**Grid2ip Delphilin, Mus musculus**

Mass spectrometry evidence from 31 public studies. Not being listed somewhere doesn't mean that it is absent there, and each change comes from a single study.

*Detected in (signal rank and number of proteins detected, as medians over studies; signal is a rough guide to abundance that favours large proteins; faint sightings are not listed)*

Purkinje cells — #1000 of 2600 (1 study)
cerebellum — #1700 of 4500 (10 studies, middle half 1400 to 1700)
thalamus — #2800 of 8800 (1 study)
brain — #3300 of 6700 (11 studies, middle half 3000 to 4000)
hippocampus — #4700 of 8400 (1 study)
spinal cord — #4800 of 6900 (1 study)
liver — #6800 of 11000 (1 study)
kidney — #6900 of 11000 (1 study)

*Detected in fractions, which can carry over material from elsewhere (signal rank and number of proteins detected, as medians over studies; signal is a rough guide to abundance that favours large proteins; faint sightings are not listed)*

cerebellum, synaptic membranes — #650 of 3000 (1 study)

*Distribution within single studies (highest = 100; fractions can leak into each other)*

brain 100, liver 35, kidney 34
cerebellum 100, striatum 16, septum 15, tectum 14, down to olfactory bulb 8

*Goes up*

4 weeks vs 1 week of age — brain of C57BL/6J mice — 3× (n=9)

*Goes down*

Mfn2 knockout vs control, at 8 weeks — YFP-high sorted Purkinje neurons of mice — 2.4× (n=3)
spared nerve injury vs sham surgery, 14 days after — sciatic nerve of 4-week-old male mice — quantified only in male 4w sham d14 (n=6)

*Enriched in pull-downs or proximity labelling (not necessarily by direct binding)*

light irradiation (100 mA) vs no light — biotin-labeled proteins enriched from mouse cerebellum after in vivo photo-proximity labeling with GRID2 nanobody Nb381-DBF and labeling reagent 1 — 2× (n=2)
light irradiation (100 mA) vs no light — biotin-labeled proteins enriched from mouse cerebellum after in vivo photo-proximity labeling with GRID2 nanobody Nb381-DBF and labeling reagent 2 — 5× (n=2)
light irradiation (50 mA) vs 0 mA — biotin-labeled proteins enriched from mouse cerebellum after in vivo photo-proximity labeling with GRID2 nanobody Nb381-DBF and labeling reagent 2 — 4× (n=2)
light irradiation (100 mA) vs no light — biotin-labeled proteins enriched from mouse cerebellum after in vivo photo-proximity labeling with GRID2 nanobody Nb381-DBF and labeling reagent 3 (Hyd-PEG4-dBt) — 3.6× (n=2)
Nb381-DBF (GRID2-targeted) vs MBF-COOH photosensitizer — biotin-labeled proteins enriched from mouse cerebellum after in vivo photo-proximity labeling with labeling reagent 2 — 5.8× (n=2)
AP-2 alpha immunoprecipitation vs control IgG immunoprecipitation — anti-AP-2 alpha and control IgG immunoprecipitates from cerebellum of 8-week-old wild-type mice — quantified only in AP-2 alpha IP (n=4)
PSD95 intrabody-TurboID vs control TurboID, AppNL-G-F mice, 6 months — biotinylated proteins captured from hippocampal CA1 pyramidal neurons of mice — quantified only in APP 6m PSD95 (n=4)
PSD95-TurboID in stratum radiatum vs control TurboID — biotinylated proteins captured from hippocampal CA1 of mice — quantified only in Stratum radiatum (n=4)
Homer1 intrabody-TurboID vs control TurboID — biotinylated proteins captured from hippocampal CA1 pyramidal neurons of mice — quantified only in Homer1-TurboID (n=4)

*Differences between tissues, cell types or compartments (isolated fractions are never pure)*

cerebellum vs hippocampus, males — Mus musculus synaptic membranes — 20× higher (n=4)
cerebellum vs frontal cortex — Mus musculus — 16× higher (n=8)
kidney vs brain — Mus musculus — 4.2× lower (n=2)
kidney vs brain — Mus musculus — 3× lower (n=2)
liver vs brain — Mus musculus — 3× lower (n=2)
liver vs brain — Mus musculus — 2.9× lower (n=2)